Masp1 Mannan-binding lectin serine protease 1 in Mus musculus

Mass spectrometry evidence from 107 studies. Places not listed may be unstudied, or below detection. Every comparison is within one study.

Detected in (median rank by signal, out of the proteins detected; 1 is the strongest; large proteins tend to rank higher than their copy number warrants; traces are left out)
synovial fluid	rank 140 of 2000 (1 study)
ascites	rank 240 of 1500 (2 studies, 200 to 280)
blood serum	rank 140 of 350 (7 studies, 45 to 180)
blood plasma	rank 170 of 450 (18 studies, middle half 140 to 180)
afferent mesenteric lymph	rank 220 of 330 (1 study)
efferent mesenteric lymph	rank 240 of 350 (1 study)
blood plasma (Mus musculus with Candida albicans)	rank 300 of 450 (1 study)
fetal liver HSPCs	rank 1000 of 3800 (1 study)
cerebrospinal fluid	rank 890 of 2000 (2 studies, 840 to 940)
tenocytes	rank 2000 of 6200 (1 study)
podocytes	rank 2500 of 7400 (1 study)
kidney glomerulus	rank 3100 of 8800 (1 study)
cardiomyocytes	rank 2500 of 5500 (1 study)
glomerulus	rank 3200 of 6200 (2 studies, 1800 to 4600)
hepatocytes	rank 3400 of 7100 (2 studies, 3300 to 3600)
liver	rank 3300 of 6400 (27 studies, middle half 2700 to 3800)
embryonic fibroblasts	rank 3800 of 8200 (3 studies, 3600 to 5300)
kidney	rank 4400 of 11000 (1 study)
blood myeloid cells	rank 3300 of 6000 (1 study)
heart	rank 2900 of 4700 (4 studies, 1800 to 3700)
left atrium	rank 3200 of 5500 (1 study)
liver endothelial cells	rank 2800 of 4100 (1 study)
right atrium	rank 3300 of 5500 (1 study)
subcutaneous white adipose tissue	rank 3800 of 7100 (2 studies, 3300 to 4300)
adipose tissue	rank 3700 of 6500 (1 study)
bone marrow	rank 3600 of 6200 (1 study)
gonadal adipose tissue	rank 3700 of 6400 (1 study)
thoracic aorta	rank 4100 of 7900 (1 study)
embryo	rank 3600 of 5700 (1 study)
left ventricle	rank 3400 of 4900 (1 study)
cardiac outflow tract	rank 4100 of 6200 (1 study)
cortical astrocytes	rank 4200 of 6500 (1 study)
brain	rank 6000 of 11000 (1 study)
glomeruli	rank 6000 of 9700 (1 study)
stomach	rank 5300 of 7700 (1 study)
lung	rank 5900 of 9400 (2 studies, 5700 to 6100)
neuroblastoma tumor	rank 5600 of 8200 (2 studies, 4200 to 7000)
primary neurons	rank 6200 of 9200 (1 study)

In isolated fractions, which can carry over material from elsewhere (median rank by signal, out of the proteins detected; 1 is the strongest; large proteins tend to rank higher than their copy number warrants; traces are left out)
Melan-a cells, culture medium	rank 69 of 850 (1 study)
pancreatic cancer cells, culture medium	rank 140 of 2800 (1 study)
Tm1 cells, culture medium	rank 80 of 940 (1 study)
blood serum, glycoprotein enrichment	rank 79 of 600 (1 study)
embryonic fibroblasts, culture medium	rank 150 of 2200 (2 studies, 140 to 170)
reprogrammed hepatocytes, culture medium	rank 200 of 1700 (1 study)
8661 pancreatic cancer cells, culture medium	rank 250 of 2600 (1 study)
9091 pancreatic cancer cells, culture medium	rank 270 of 2700 (1 study)
Melan-A cells, extracellular vesicles	rank 180 of 830 (1 study)
blood serum, depleted of abundant proteins	rank 340 of 1700 (2 studies, 150 to 530)
brain endothelial cells, culture medium	rank 390 of 2000 (1 study)
primary hepatocytes, culture medium	rank 480 of 2900 (1 study)
SCLC cells, extracellular vesicles	rank 520 of 2300 (1 study)

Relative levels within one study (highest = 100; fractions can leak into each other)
right atrium 100, left atrium 95, left ventricle 67, right ventricle 35
kidney 100, liver 91, brain 51
heart 100, liver 84, subcutaneous white adipose tissue 78, gonadal adipose tissue 63, down to brain 28

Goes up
conditioned medium of lethally irradiated mouse 3T3-J2 fibroblast feeder cells | low-quality vs standard-quality feeder layer, medium at 6 h | 3.5x (n=3)
conditioned medium of lethally irradiated mouse 3T3-J2 fibroblast feeder cells | low-quality vs standard-quality feeder layer, medium at 16 h | 5.6x (n=3)
conditioned serum-free medium of differentiated C2C12 myotubes | insulin (10 nM, 6 h) vs untreated | 2.2x (n=5)
cerebrospinal fluid of 3-month-old C57BL/6J mice | pexidartinib (PLX3397) microglia depletion vs untreated control | 2x (n=9)
isolated glomeruli from kidneys of mice | nephrin immunization vs PBS control | 2.3x (n=6)
mouse embryonic fibroblast (MEF) cells | osmotic stress (sucrose 450 mosm/L, 24 h) vs control medium, both mock transfected | quantified only in mock osmotic (n=5)
pancreas of mice | cerulein-induced acute pancreatitis vs sham | 2.5x (n=6)

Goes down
blood plasma of C57BL/6 (Black) mice | 5 days after Trypanosoma brucei brucei infection vs before infection, in control Black mice | 3.4x (n=4)
blood plasma of haptoglobin-knockout mice | 5 days after Trypanosoma brucei brucei infection vs before infection, in haptoglobin-knockout mice | 2.8x (n=4)
blood plasma of C57BL/6 (Black) mice | 12 days after Trypanosoma brucei brucei infection vs before infection, in control Black mice | 2.2x (n=3)
blood plasma of haptoglobin-knockout mice | 12 days after Trypanosoma brucei brucei infection vs before infection, in haptoglobin-knockout mice | 1.9x (n=3)
serum of adult male DBA/2 mice | malaria-associated ARDS at 9 days post-infection vs uninfected control | 1.5x (n=4)
TCA/acetone-precipitated serum of adult male DBA/2 mice | malaria-associated ARDS at 7 days post-infection vs uninfected control | 1.7x (n=4)
TCA/acetone-precipitated serum of adult male DBA/2 mice | malaria-associated ARDS at 9 days post-infection vs uninfected control | 1.7x (n=4)
mouse embryonic fibroblasts with wild-type eIF2α (S/S) | 200 nM halofuginone (5 h) vs untreated, in eIF2α S/S cells | 1.8x (n=2)
mouse embryonic fibroblasts with non-phosphorylatable eIF2α (S51A, A/A) | 200 nM halofuginone (5 h) vs untreated, in eIF2α A/A cells | 1.4x (n=2)
primary hepatocytes isolated from mouse liver, cultured | Lrrc58 siRNA B vs scramble siRNA | 1.5x (n=5)
extracellular vesicles from J774 mouse macrophage cultures | Coxiella burnetii infection vs uninfected | 1.5x
liver of mice | liver-specific Lonp1 knockout vs wild type | 2.5x (n=3)
conditioned medium of cultured pancreatic cancer cells derived from KPCP mouse tumors | BB94 vs DMSO | 1.6x (n=3)

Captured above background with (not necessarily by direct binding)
pull-downs with anti-gephyrin or control binders from cortex and hippocampus lysates of adult C57BL/6J mice | anti-gephyrin DARPin-hFc 27G2 pull-down vs control DARPin E3_5-hFc pull-down | quantified only in DARPin 27G2 (n=3, technical repeats)
anti-GR ChIP pull-downs from mouse embryonic fibroblasts | anti-GR pull-down vs IgG pull-down, in wild-type cells | quantified only in wild-type GR (n=3)

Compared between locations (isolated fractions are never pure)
extracellular vesicles from mouse 4T1 breast cancer cells | MoVes vs small EVs | 2x lower (n=3)
Mus musculus | kidney vs brain | 1.9x higher (n=2)
Mus musculus | liver vs brain | 1.7x higher (n=2)
heart tissue of mice | right atrium vs right ventricle | 2.5x higher (n=3)